== Drosophila melanogaster mahe (RNA helicase) ==

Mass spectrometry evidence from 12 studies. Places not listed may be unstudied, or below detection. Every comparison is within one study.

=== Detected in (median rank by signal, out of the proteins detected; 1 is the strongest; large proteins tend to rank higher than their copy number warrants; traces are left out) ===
  testis  #230 of 5700 (1 study)
  trachea  #370 of 700 (1 study)
  prepupa  #1600 of 6900 (1 study)
  larva  #1600 of 5100 (2 studies, 1400 to 1900)
  S2R+ cells  #1600 of 4200 (1 study)
  whole body  #1800 of 4300 (2 studies, 1000 to 2500)
  head  #2100 of 5300 (3 studies, 1300 to 2700)

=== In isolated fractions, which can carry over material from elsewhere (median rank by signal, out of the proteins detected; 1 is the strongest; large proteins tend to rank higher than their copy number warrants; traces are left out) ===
  L2-4 cells, soluble nuclear extract  #890 of 3800 (1 study)
  L2-4 cells, chromatin  #920 of 3400 (1 study)

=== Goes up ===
  P. entomophila infection (16 h) vs uninfected, in dissected guts of adult male Drosophila melanogaster: 1.5-fold (n=5)

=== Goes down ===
  salm knockdown vs wild type, in indirect flight muscles of adult Drosophila melanogaster: 1.9-fold (n=2)

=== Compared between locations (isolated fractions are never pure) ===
  jump muscle vs flight muscle, in Drosophila melanogaster: 3.9-fold lower (n=2)